Dendrin (Ddn) in Rattus norvegicus [P50617]

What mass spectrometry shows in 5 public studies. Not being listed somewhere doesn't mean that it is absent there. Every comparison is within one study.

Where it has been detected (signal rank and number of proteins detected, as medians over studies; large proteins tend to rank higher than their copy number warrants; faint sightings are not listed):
* glomerulus [#1100 of 6200 (1 study)]
* kidney tubules [#3600 of 5900 (1 study)]
* hippocampus [#4600 of 8000 (3 studies, 3200 to 4800)]
* frontal cortex [#4500 of 6700 (1 study)]

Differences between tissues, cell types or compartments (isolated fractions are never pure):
* Rattus norvegicus | tubules vs glomeruli, after ex vivo perifusion | 11× lower (n=3)